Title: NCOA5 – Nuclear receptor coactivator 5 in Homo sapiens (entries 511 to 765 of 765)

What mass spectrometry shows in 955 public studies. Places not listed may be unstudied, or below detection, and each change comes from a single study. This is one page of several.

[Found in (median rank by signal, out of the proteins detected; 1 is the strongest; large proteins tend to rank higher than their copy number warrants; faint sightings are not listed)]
pericytes (Homo sapiens with Severe acute respiratory syndrome coronavirus 2) [no. 3000 of 6500 (1 study)]
cardiac organoids [no. 2700 of 5100 (2 studies, 2300 to 3000)]
bone marrow stromal stem cells [no. 2300 of 3700 (1 study)]
colon cancer cells [no. 2900 of 6100 (1 study)]
pericytes (Homo sapiens with Human immunodeficiency virus 1 with Severe acute respiratory syndrome coronavirus 2) [no. 3000 of 6500 (1 study)]
SCaBER cells [no. 2800 of 5400 (1 study)]
RPTEC/TERT1 cells [no. 2400 of 4000 (1 study)]
craniopharyngioma [no. 2800 of 5300 (1 study)]
cholangiocytes [no. 3300 of 7500 (1 study)]
HEL92.1.7 cells [no. 2900 of 5800 (1 study)]
C3A cells [no. 2300 of 3400 (1 study)]
thoracic aorta [no. 3200 of 6800 (1 study)]
RPE1 cells [no. 2800 of 5100 (2 studies, 2400 to 3200)]
ovarian tumor [no. 3300 of 7300 (3 studies, 1700 to 3600)]
dermal lymphatic endothelial cells [no. 2700 of 4600 (1 study)]
retinal pigment epithelium [no. 3400 of 7100 (1 study)]
blood neutrophils [no. 2700 of 4500 (2 studies, 2400 to 3000)]
aortic smooth muscle cells [no. 2900 of 5300 (1 study)]
activated CD4+ T cells [no. 2400 of 3400 (1 study)]
monocyte-derived mature dendritic cells (Homo sapiens with Human alphaherpesvirus 1) [no. 2500 of 3900 (1 study)]
cultured breast cell line [no. 3400 of 6900 (1 study)]
bronchial epithelial cells [no. 3000 of 5500 (1 study)]
SUM159PT cells [no. 3100 of 5600 (5 studies, 1000 to 3700)]
endometrium [no. 2600 of 4000 (1 study)]
iPSC-derived myoblasts [no. 3100 of 5700 (1 study)]
fibroblasts (Homo sapiens with human cytomegalovirus) [no. 3300 of 6600 (1 study)]
neutrophils [no. 2900 of 5000 (1 study)]
monocytes [no. 2600 of 3900 (1 study)]
bronchial epithelial cells (Homo sapiens with Severe acute respiratory syndrome coronavirus 2) [no. 3000 of 5400 (1 study)]
skull [no. 3000 of 5100 (1 study)]
2-cell embryo [no. 3300 of 6100 (1 study)]
hepatocytes [no. 3100 of 5200 (1 study)]
oral squamous cell carcinoma [no. 2900 of 4600 (1 study)]
BeWo b30 cells [no. 2700 of 4000 (1 study)]
THP-1 macrophages (Homo sapiens with Vaccinia virus) [no. 3600 of 7200 (1 study)]
liver [no. 3200 of 5400 (6 studies, 1900 to 4900)]
jejunal enterocytes [no. 3400 of 6200 (1 study)]
low-grade serous ovarian carcinoma cell lines [no. 3200 of 5500 (1 study)]
monocyte-derived mature dendritic cells (Homo sapiens with Human alphaherpesvirus 2) [no. 2700 of 3900 (1 study)]
A549 cells (Homo sapiens with Influenza B virus) [no. 3200 of 5300 (1 study)]
vertebra [no. 3300 of 5700 (1 study)]
choroid plexus organoids [no. 3500 of 6300 (1 study)]
bronchial epithelial cells (Homo sapiens with Severe acute respiratory syndrome-related coronavirus) [no. 3300 of 5400 (1 study)]
hippocampal graft (Homo sapiens with Mus musculus) [no. 3900 of 7600 (1 study)]
K029A cells [no. 3700 of 6600 (1 study)]
lymphoma cell lines [no. 4300 of 9100 (1 study)]
prefrontal cortex [no. 4200 of 8500 (1 study)]
exocrine pancreas parenchyma [no. 3500 of 5900 (1 study)]
skin organoid epidermis [no. 3900 of 7100 (1 study)]
mesangial cells [no. 3800 of 6800 (1 study)]
placenta barrier model [no. 3900 of 7000 (1 study)]
transplanted colon organoids [no. 3200 of 4700 (1 study)]
EGI-1 cells [no. 3600 of 5800 (1 study)]
pancreatic stroma [no. 3500 of 5300 (1 study)]
KM12L4a cells [no. 3600 of 5600 (1 study)]
ERα-CALUX cells [no. 3300 of 4700 (1 study)]
kidney cortex [no. 3800 of 6200 (1 study)]
colon mucosa [no. 3400 of 4900 (1 study)]
hepatic stellate cells [no. 3900 of 6400 (1 study)]
anterior lens capsule [no. 3600 of 5500 (1 study)]
colon goblet cells [no. 4000 of 6800 (1 study)]
GSC456 glioblastoma stem cells [no. 4100 of 7000 (1 study)]
HFFF-TERT fibroblasts (Homo sapiens with human cytomegalovirus) [no. 4400 of 7300 (1 study)]
germinal vesicle oocytes [no. 4100 of 6000 (1 study)]
enteroids [no. 4400 of 6300 (1 study)]
renal proximal tubular epithelial cells (Homo sapiens with BK polyomavirus) [no. 4800 of 7500 (1 study)]
renal proximal tubular epithelial cells [no. 4800 of 7500 (1 study)]
urothelial cells (Homo sapiens with BK polyomavirus) [no. 4900 of 7500 (1 study)]
urothelial cells [no. 4900 of 7500 (1 study)]

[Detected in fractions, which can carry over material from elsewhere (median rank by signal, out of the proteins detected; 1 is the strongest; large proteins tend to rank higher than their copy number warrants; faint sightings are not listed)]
HEK293 cells, chromatin [no. 340 of 4500 (1 study)]
Huh7 cells, nucleus [no. 360 of 4200 (1 study)]
U2OS cells, chromatin [no. 370 of 3600 (2 studies, 280 to 460)]
HEK293 cells, Sarkosyl-soluble fraction [no. 450 of 3300 (1 study)]
REH cells, nucleus [no. 290 of 1400 (1 study)]
foreskin fibroblasts, nucleus [no. 530 of 4500 (1 study)]
HAP1 cells, nucleus [no. 400 of 2400 (1 study)]
HEK293F cells, nucleus [no. 620 of 5100 (1 study)]
MDA-MB-231 cells, nucleus [no. 600 of 4600 (1 study)]
HEK293T cells, FUS droplets [no. 440 of 2400 (1 study)]
HEK293T cells, microsomes [no. 730 of 6400 (1 study)]
Jurkat cells, nucleus [no. 410 of 1900 (1 study)]
brain microvascular endothelial cells, extracellular vesicles [no. 510 of 2900 (1 study)]
HL-60 cells, nucleus [no. 440 of 1900 (1 study)]
KBM-7 cells, chromatin [no. 670 of 3200 (1 study)]
HCT116 cells, nucleus [no. 720 of 3700 (2 studies, 420 to 1000)]
fetal cortex cerebroids, soluble ECM fraction [no. 670 of 2800 (1 study)]
kidney organoids, extracellular matrix [no. 760 of 3500 (1 study)]
fibroblasts, nucleus (Homo sapiens with Murine respirovirus) [no. 1100 of 6600 (1 study)]
H1299 cells, nuclear inclusions [no. 780 of 3300 (1 study)]
IMR-90 cells, insoluble fraction [no. 1200 of 7300 (1 study)]
fibroblasts, nucleus [no. 1200 of 6600 (1 study)]
RPE1 cells, chromatin [no. 980 of 4600 (1 study)]
BLaER1 cells, chromatin [no. 1100 of 4800 (1 study)]
naive pluripotent stem cells, chromatin [no. 1200 of 5600 (1 study)]
HEK293 cells, nucleoplasm [no. 920 of 3400 (1 study)]
K562 cells, NP-40-soluble fraction [no. 1300 of 5400 (1 study)]
rhabdomyosarcoma cells, membranes [no. 1300 of 4500 (1 study)]
engineered vascular tissue, ECM-enriched extract (guanidine) [no. 1900 of 7800 (1 study)]
glioblastoma cells, mitochondria-associated membranes [no. 2000 of 7500 (1 study)]

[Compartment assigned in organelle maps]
nucleus [NCI-H1568 cells, NCI-H1975 cells, NCI-H2009 cells, NCI-H727 cells, U2OS cells, HEK293 cells, iNeurons]
nucleus, including speckles [HCC827 cells, MCF7 cells, NCI-H322 cells, U251 cells]

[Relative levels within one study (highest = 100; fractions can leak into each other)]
bone cancer cell lines 100, prostate cancer cell lines 91, esophagus cancer cell lines 73, soft tissue cancer cell lines 73, down to thyroid cancer cells 31
Kupffer cells 100, liver sinusoidal endothelial cells 80, hepatic stellate cells 42, hepatocytes 16
SIG-M5 cells 100, SD-1 cells 95, RS4;11 cells 95, MM1 cells 92, down to HEL92.1.7 cells 41
SK-MEL-3 cells 100, A375 cells 99, RPMI-7951 cells 99, SK-MEL-1 cells 64, down to SH-4 cells 48
SK-BR-3 cells membranes 100, PNT2 cells membranes 34
NCI-H23 cells culture medium 100, NCI-H1975 cells culture medium 53, NCI-H1437 cells culture medium 34
fractions of neural stem cells: nucleus 100, whole 23, cytosol 15
fractions of HEK293T cells: whole 100, microsomes 80, REEP5-positive ER membrane vesicles 37
fractions of HEK293T cells: microsomes 100, whole 68, SEC61b-positive ER membrane vesicles 57

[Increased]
triple-negative breast tumor vs matched adjacent non-tumor tissue, in surgically resected breast tissue from patients with triple-negative breast cancer: 1.7x (n=9)
BT-549 triple-negative breast cancer cells vs non-tumorigenic MCF-10A cells, in human BT-549 breast cancer cells vs human MCF-10A breast epithelial cells: 1.7x (n=9)
development group (neonates and infants) vs children and adults, in brain microvessels isolated from post-mortem human cortex: 3.2x (n=10)
primary colorectal carcinoma vs normal adjacent mucosa, in colon tissue of patients with metastatic colorectal cancer: 2.3x (n=4)
Q-VD-OPh vs DMSO vehicle, in normal human epidermal keratinocytes cultured from neonatal foreskin: quantified only in Q-VD-OPh (n=3)
Barrett's esophagus vs normal esophagus, in esophageal biopsies from humans: 1.9x (n=5)
AAV5 triple transfection (72 h) vs mock transfection, in human FreeStyle 293-F (HEK293) suspension cells: 1.9x (n=3)
chronic heat stress 39 °C for 1 day vs 37 °C, wild type, in human HEK293T cells: 1.9x (n=3)
HCMV infection (48 h) vs mock, in wild-type cells, in human HFF-1 foreskin fibroblasts: 1.5x (n=4)
HCMV infection (72 h) vs mock, in wild-type cells, in human HFF-1 foreskin fibroblasts: 1.8x (n=4)
HCMV infection (72 h) vs mock, in ZAP knockout cells, in human HFF-1 foreskin fibroblasts: 1.6x (n=4)
narciclasine (24 h) vs DMSO, in human HMC3 microglial cells: 1.6x (n=3)
iPSC 201B7 vs parental dermal fibroblasts, in human induced pluripotent stem cells 201B7 vs human dermal fibroblasts HDF1388 in culture: 1.7x (n=3)
day 3 of neuronal differentiation vs undifferentiated iPSCs, in human KOLF2.1J iPSCs differentiated into neurons in culture: 1.7x (n=5)
day 7 of neuronal differentiation vs undifferentiated iPSCs, in human KOLF2.1J iPSCs differentiated into neurons in culture: 1.6x (n=5)
day 5 vs day 0 of doxycycline-induced NGN3 differentiation, in human NGN3-inducible iPSC-derived neurons (NGN3m line) differentiated in culture: 1.6x (n=3)
day 5 vs day 3 of doxycycline-induced NGN3 differentiation, in human NGN3-inducible iPSC-derived neurons (NGN3m line) differentiated in culture: 1.7x (n=3)
HSV-1 (MOI 1, 5 days) vs mock infection, in human iPSC-derived (KOLF2.1J) neurons differentiated for 21 days: 1.5x (n=3)
day 7 of differentiation vs day 0 iPSCs, in human Ff-I01 iPSCs differentiated into hepatocyte-like cells in 2D culture: 2x (n=3)
day 9 of differentiation vs day 0 iPSCs, in human Ff-I01 iPSCs differentiated into hepatocyte-like cells in 2D culture: 1.4x (n=3)
chronic BRAF-inhibitor resistant vs parental, both DMSO-treated, in human K029A melanoma cells: 1.8x (n=3)
hepatocellular carcinoma tumor vs adjacent non-tumor tissue, in liver tissue from patients with hepatocellular carcinoma: 2.2x (n=124)
large cell neuroendocrine carcinoma vs adenocarcinoma, in early-stage non-small cell lung cancer tumours: 1.4x (n=10)
co-culture with neural progenitor cells vs spheroids alone, in human MCF-7 breast cancer cells FACS-sorted from 3D spheroids: 1.6x (n=4)
MDA-MB-231 triple-negative breast cancer cells vs non-tumorigenic MCF-10A cells, in human MDA-MB-231 breast cancer cells vs human MCF-10A breast epithelial cells: 1.8x (n=9)
neural progenitor cells vs pluripotent stem cells, in neural progenitor cells differentiated from human induced pluripotent stem cells vs human induced pluripotent stem cells: 1.6x (n=6)
day 21 neural stem cells vs day 0 iPSCs, in 3D neural stem cell spheroids derived from human SBAD2 iPSCs by neural induction vs human SBAD2 induced pluripotent stem cells: 1.7x (n=5)
oxaliplatin vs untreated, both with scramble siRNA, in human SW620 colorectal cancer cells: 3.3x (n=3)

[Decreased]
22Rv1 prostate cancer cells vs benign RWPE-1 cells, both in MEM, in human 22Rv1 prostate cancer cells vs human RWPE-1 benign prostate epithelial cells: 2.1x (n=3)
tunicamycin vs untreated, in parental cells, in human A375 melanoma cells: quantified only in parental untreated (n=3, technical repeats)
4 Gy ionizing radiation vs unirradiated, both PRDX6 knockdown, in human A549 lung carcinoma cells: 1.5x (n=3)
TGS1 knockdown vs control shRNA, in human acute myeloid leukaemia cells: 1.5x (n=3)
EBV infection (7 days) vs uninfected, in primary B cells isolated from human peripheral blood and cultured: 1.5x (n=3)
EBV infection (14 days) vs uninfected, in primary B cells isolated from human peripheral blood and cultured: 1.5x (n=3)
EBV infection (28 days) vs uninfected, in primary B cells isolated from human peripheral blood and cultured: 1.6x (n=3)
differentiated cells vs stem cells, in differentiated epithelial cells of human colon organoids grown in vitro vs stem cells of human colon organoids grown in vitro: 1.6x (n=3)
60 days of differentiation vs undifferentiated stem cells, in human neocortex-derived neuroepithelial stem cell cultures: 1.6x (n=3)
90 days of differentiation vs undifferentiated stem cells, in human neocortex-derived neuroepithelial stem cell cultures: 1.5x (n=3)
120 days of differentiation vs undifferentiated stem cells, in human neocortex-derived neuroepithelial stem cell cultures: 1.7x (n=2)
Httex1 72Q vs Httex1 16Q, in urea-soluble insoluble fraction of human HEK293 cells transfected with huntingtin exon 1 constructs: 1.9x (n=3)
Httex1 72Q-GFP vs GFP alone, in urea-soluble insoluble fraction of human HEK293 cells transfected with huntingtin exon 1 constructs: 1.9x (n=3)
COX6B1 knockout vs wild type, in human HEK293 cells: 1.6x (n=3)
ATP5F1B knockout vs wild type, in human HEK293 cells: 1.7x (n=3)
SDHA knockout vs control, in human HEK293 cells: 1.9x (n=3)
NDUFB10 knockout vs wild type, in human HEK293T cells: 1.6x (n=3)
FBXO31 D334N vs wild-type FBXO31, both induced with Shield-1 for 12 h, in FBXO31-knockout human HEK293T cells carrying Shield-1-inducible DD-FLAG-FBXO31: 1.3x (n=3)
cysteine-free medium vs complete medium (24 h), in human HEK293T cells: 1.8x (n=4)
MG132 vs DMSO in cysteine-free medium, in human HEK293T cells: 1.8x (n=4)
MLN4924 vs DMSO in cysteine-free medium, in human HEK293T cells: 1.7x (n=4)
14 days on 2D polystyrene vs day 0, in CD34-positive hematopoietic stem cells from mobilized peripheral blood of healthy donors, expanded in vitro: 1.9x (n=4)
14 days on 3D PDMS scaffolds vs day 0, in CD34-positive hematopoietic stem cells from mobilized peripheral blood of healthy donors, expanded in vitro: 2x (n=4)
day 12 of hepatogenic differentiation vs day 0 undifferentiated, in human induced pluripotent stem cells undergoing hepatogenic differentiation: 2.2x (n=4)
Inflachromene (5 days) vs untreated, in proliferative early-passage human IMR90 lung fibroblasts: 1.6x (n=3)
day 60 vs day 5 of maturation, cTnC D65A mutant, in human iPSC-derived cardiomyocytes: 4.6x (n=3)
iPSC-derived endothelial cells (day 21) vs undifferentiated iPSCs, in human iPSC-derived endothelial cells vs human induced pluripotent stem cells: 2.9x (n=3)
heat shock (1 h recovery) vs mock shock, in NP-40-soluble proteins of human K562 cells: 1.4x (n=3)
hepatocellular carcinoma vs intrahepatic cholangiocarcinoma on normal liver, in fresh-frozen tumour tissue from patients with liver or bile duct cancers: 3.6x (n=6)
LNCaP prostate cancer cells vs benign RWPE-1 cells, both in MEM, in human LNCaP prostate cancer cells vs human RWPE-1 benign prostate epithelial cells: 1.6x (n=3)
classical Hodgkin lymphoma cells vs germinal centre B cells, in laser-microdissected cells from FFPE lymph node tissue of a patient with composite lymphoma: 2.1x (n=4, technical repeats)
palbociclib (7 days) vs DMSO, in serum-containing medium, in human MDA-MB-231 breast cancer cells: 1.6x (n=2)
palbociclib (7 days) vs DMSO, serum-free medium for the last 24 h, in human MDA-MB-231 breast cancer cells: 1.4x (n=3)
radioresistant vs parental (radiosensitive), in human MDA-MB-231 triple-negative breast cancer cells: 1.5x (n=3)
3D neurosphere culture vs 2D monolayer culture, in iPSC-derived neural stem cells from human donors: 1.6x (n=5)
MEK inhibitor (72 h) vs DMSO, in human high-grade serous ovarian cancer cells: 17x (n=3)
day 59 duct-like organoids vs day 13 pancreatic progenitors, in pancreatic cells differentiated in vitro from human embryonic stem cell line HUES8: 1.4x (n=3)
5 uM brequinar (7 days) vs DMSO, in human PaTu-8902 pancreatic cancer cells: 1.3x (n=3)
PC3 prostate cancer cells vs benign RWPE-1 cells, both in MEM, in human PC3 prostate cancer cells vs human RWPE-1 benign prostate epithelial cells: 1.8x (n=3)
STAU1 knockdown vs control, in human RD embryonal rhabdomyosarcoma cells: 1.6x (n=3)
day 8 vs day 0 of neuronal induction, 2D culture, in human ReNcell neural stem cells differentiated into neurons: 1.5x (n=2)
day 18 vs day 0 of neuronal induction, 2D culture, in human ReNcell neural stem cells differentiated into neurons: 1.8x (n=2)
day 18 vs day 0 of neuronal induction, 3D culture, in human ReNcell neural stem cells differentiated into neurons: 1.8x (n=2)
palbociclib alone (enlarged) vs palbociclib plus Torin1 for 6 days, in human RPE1 cells arrested in G1 with palbociclib: 1.3x (n=3)
enlarged cells vs contact-inhibited cells, both in palbociclib for 6 days, in human RPE1 cells arrested in G1 with palbociclib: 1.3x (n=3)
10-fold excess cysteine vs complete medium (24 h), in human SKBR3 cells: 1.7x (n=3)
aging vs control, in human WI-38 fibroblast cells: 1.9x

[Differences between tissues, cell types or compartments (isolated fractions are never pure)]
primary adipocytes vs stromal vascular fraction, in Homo sapiens: 5.6x lower (n=7)
immune-enriched vs tumor-enriched cellular neighborhood, in archival FFPE triple-negative breast cancer tissue, laser-microdissected cellular neighborhoods: 2.9x lower (n=4)
nucleus vs cytosol, resting cells, in Homo sapiens CD4+ T cells: 7x higher (n=3)
isolated cerebral vessels vs bulk cortical tissue, in cortical brain tissue of healthy adult humans: 5.2x higher (n=4)
nucleus vs cytoplasm in mock-infected cells, in Homo sapiens cultured cells: quantified only in mock nucleus (n=4)
nuclear vs cytoplasmic fraction, mock-infected, in Homo sapiens foreskin fibroblasts: 17x higher (n=3)
nuclear fraction vs cytoplasmic fraction, in Homo sapiens HEK293F cells: quantified only in nucleus input (n=4)
microsomes vs cell lysate, in human HEK293T cells expressing cleavable epitope-tagged SEC61b: 1.4x higher (n=3)
HUVECs vs iPSCs, in Homo sapiens: 3.5x lower (n=3)
neurites vs somata, wild-type ZNF804A, in Homo sapiens iPSC-derived cortical neurons: 2.4x lower (n=5)
CD44-negative GLAST-negative oligodendrocyte-like cells vs CD44-positive GLAST-positive astrocyte-like cells, in sorted cells of the IDH1-mutant astrocytoma-derived line LGG275 after growth factor withdrawal: 1.8x higher (n=3)
liver sinusoidal endothelial cells vs hepatocytes, in Homo sapiens: 5x higher (n=3)
nucleus vs whole cell input, in human neural stem cells: 4x higher (n=4)
nucleus vs cytosol, in human neural stem cells: 6.8x higher (n=4)
PC3 vs 22RV1 cells, both vehicle controls in full medium, in Homo sapiens: 2.3x higher (n=2)
SCC-25 cells vs HSC-6 cells, in Homo sapiens: 2x lower (n=3)
skull vs pelvis, in Homo sapiens: 1.7x higher (n=15)

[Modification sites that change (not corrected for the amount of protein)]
K304 acetylation (Q9HCD5): HDAC3 knockout with catalytically inactive HDAC3 vs wild type, in human HAP1 cells: 1.5x lower (n=3)
S116 phosphorylation (Q9HCD5): 10% serum (10 min) vs untreated, in human HaCaT cells: 2.7x higher (n=4)
S126 phosphorylation (Q9HCD5): CT45 siRNA vs control siRNA, carboplatin, in human 59M ovarian cancer cells: 19x lower (n=4)
S126 phosphorylation (Q9HCD5): USP7 inhibitor (2 h) vs untreated, in human retinal pigment epithelial cells: 1.4x lower (n=3)
S126 phosphorylation (Q9HCD5): USP7 inhibitor (4 h) vs untreated, in human retinal pigment epithelial cells: 1.5x lower (n=2)
S126 phosphorylation (Q9HCD5): 8 days vs 0 min of differentiation, in human pluripotent stem cells differentiating into cerebral organoids: 1.4x higher (n=4)
S151 phosphorylation (Q9HCD5): 30 min anti-IgM stimulation vs unstimulated, both with DMSO solvent, in human BL-2 Burkitt lymphoma cells: 1.4x higher (n=2)
S151 phosphorylation (Q9HCD5): 10% serum (10 min) vs untreated, in human HaCaT cells: 3.4x higher (n=4)
S151 phosphorylation (Q9HCD5): USP7 inhibitor (2 h) vs untreated, in human retinal pigment epithelial cells: 1.8x lower (n=3)
S151 phosphorylation (Q9HCD5): USP7 inhibitor (4 h) vs untreated, in human retinal pigment epithelial cells: 1.7x lower (n=2)
S151 phosphorylation (Q9HCD5): DYRK1A(WT)-SFB overexpression vs parental, in human RPE-1 retinal pigment epithelial cells: 2.2x lower (n=4)
S151 phosphorylation (Q9HCD5): kinase-dead DYRK1A(K188R)-SFB vs wild-type DYRK1A-SFB overexpression, in human RPE-1 retinal pigment epithelial cells: 1.6x higher (n=4)
S21 phosphorylation (Q9HCD5): DYRK1B-SFB overexpression (doxycycline, 36 h) vs DYRK1B control line, in human RPE1 epithelial cells: 1.4x higher (n=2)
S21 phosphorylation (Q9HCD5): DYRK1A(WT)-SFB overexpression vs parental, in human RPE-1 retinal pigment epithelial cells: 1.8x lower (n=4)
S21 phosphorylation (Q9HCD5): kinase-dead DYRK1A(K188R)-SFB vs wild-type DYRK1A-SFB overexpression, in human RPE-1 retinal pigment epithelial cells: 1.4x higher (n=4)
S29 and/or S34 phosphorylation (Q9HCD5): CT45 siRNA vs control siRNA, untreated, in human 59M ovarian cancer cells: 2.3x higher (n=4)
S29 and/or S34 phosphorylation (Q9HCD5): okadaic acid vs untreated, in human retinal pigment epithelial cells: 1.4x lower (n=3)
S378 phosphorylation (Q9HCD5): vvDD-IL2 vaccinia virus infection vs mock, in human PANC-1 pancreatic carcinoma cells: 1.6x higher (n=4)
S378 phosphorylation (Q9HCD5): 4 days vs 0 min of differentiation, in human pluripotent stem cells differentiating into cerebral organoids: 1.5x higher (n=4)
S378 phosphorylation (Q9HCD5): 8 days vs 0 min of differentiation, in human pluripotent stem cells differentiating into cerebral organoids: 1.6x higher (n=4)
S381 phosphorylation (Q9HCD5): SARS-CoV-2 infection (24 h) vs mock, in human A549-ACE2 cells: 2x lower (n=3)
S381 phosphorylation (Q9HCD5): Salmonella infection for 2 h vs 30 min, in human HCT116 cells: 1.6x lower (n=3)
S381 phosphorylation (Q9HCD5): monkeypox virus infection (24 h) vs mock, in human foreskin fibroblast HFF-1 cells: 1.8x lower (n=5)
S381 phosphorylation (Q9HCD5): activation for 6 h vs unstimulated, in human Jurkat T cells: 1.7x lower (n=3)
S381 phosphorylation (Q9HCD5): cisplatin for 24 h vs untreated, V5 control cells, in human OVCAR5 ovarian cancer cells: 1.9x higher (n=4)
S381 phosphorylation (Q9HCD5): cisplatin for 24 h vs untreated, V5-CT45 cells, in human OVCAR5 ovarian cancer cells: 2.6x higher (n=4)
S381 phosphorylation (Q9HCD5): vvDD-IL2 vaccinia virus infection vs mock, in human PANC-1 pancreatic carcinoma cells: 1.6x higher (n=4)
S381 phosphorylation (Q9HCD5): okadaic acid vs untreated, in human retinal pigment epithelial cells: 1.4x higher (n=3)
S381 phosphorylation (Q9HCD5): 10 µM L41 (72 h) vs untreated, in human U251 glioblastoma cells: 1.5x lower (n=4)
S381 phosphorylation (Q9HCD5): 10 µM ALGERNON (72 h) vs untreated, in human U251 glioblastoma cells: 2.2x lower (n=4)
S381 phosphorylation (Q9HCD5): ionizing irradiation vs untreated, urea lysis, in human U2OS osteosarcoma cells: 1.8x higher (n=3)
S51 phosphorylation (Q9HCD5): vvDD-IL2 vaccinia virus infection vs mock, in human PANC-1 pancreatic carcinoma cells: 1.4x higher (n=4)
S51 phosphorylation (Q9HCD5): 4 days vs 0 min of differentiation, in human pluripotent stem cells differentiating into cerebral organoids: 2x higher (n=4)
S51 phosphorylation (Q9HCD5): 8 days vs 0 min of differentiation, in human pluripotent stem cells differentiating into cerebral organoids: 1.9x higher (n=4)
S529 phosphorylation (Q9HCD5): vvDD-IL2 vaccinia virus infection vs mock, in human PANC-1 pancreatic carcinoma cells: 1.7x higher (n=4)
S6 phosphorylation (Q9HCD5): 14H SGK inhibitor vs DMSO, both with IGF1, in human HEK293 cells: 1.5x lower (n=3)
S6 phosphorylation (Q9HCD5): MRTX1257 (24 h) vs DMSO, in human SW837 colorectal cancer cells: 1.4x higher (n=4)
S66 phosphorylation (Q9HCD5): vvDD-IL2 vaccinia virus infection vs mock, in human PANC-1 pancreatic carcinoma cells: 2.8x higher (n=4)
S75 phosphorylation (Q9HCD5): vvDD-IL2 vaccinia virus infection vs mock, in human PANC-1 pancreatic carcinoma cells: 1.5x higher (n=4)
S9 phosphorylation (Q9HCD5): MRTX1257 (24 h) vs DMSO, in human NCI-H358 lung cancer cells: 1.4x higher (n=4)
S9 phosphorylation (Q9HCD5): advanced heart failure vs non-failing control, in left ventricle myocardium of adult humans: 2x higher (n=8)
S9 phosphorylation (Q9HCD5): okadaic acid vs untreated, in human retinal pigment epithelial cells: 1.3x lower (n=3)
S9 phosphorylation (Q9HCD5): DYRK1A(WT)-SFB overexpression vs parental, in human RPE-1 retinal pigment epithelial cells: 1.5x lower (n=4)
S9 phosphorylation (Q9HCD5): kinase-dead DYRK1A(K188R)-SFB vs wild-type DYRK1A-SFB overexpression, in human RPE-1 retinal pigment epithelial cells: 1.5x higher (n=4)
S96 phosphorylation (Q9HCD5): 30 min anti-IgM stimulation vs unstimulated, both with DMSO solvent, in human BL-2 Burkitt lymphoma cells: 1.5x higher (n=2)
T274 phosphorylation (Q9HCD5): 10% serum (10 min) vs untreated, in human cardiac myocytes (HCM) in culture: 3x lower (n=4)
T274 phosphorylation (Q9HCD5): 10% serum (10 min) vs untreated, in human HaCaT cells: 2.9x lower (n=4)
T274 phosphorylation (Q9HCD5): 10% serum (10 min) vs untreated, in human ML-1 cells: 1.8x lower (n=4)
T379 phosphorylation (Q9HCD5): 10% serum (10 min) vs untreated, in human BT-474 cells: 43x higher (n=4)
T379 phosphorylation (Q9HCD5): 10% serum (10 min) vs untreated, in human cardiac myocytes (HCM) in culture: 7.5x higher (n=4)
T379 phosphorylation (Q9HCD5): 10% serum (10 min) vs untreated, in human ML-1 cells: 51x higher (n=4)
T379 phosphorylation (Q9HCD5): 4 days vs 0 min of differentiation, in human pluripotent stem cells differentiating into cerebral organoids: 1.7x higher (n=4)
T379 phosphorylation (Q9HCD5): 8 days vs 0 min of differentiation, in human pluripotent stem cells differentiating into cerebral organoids: 1.8x higher (n=4)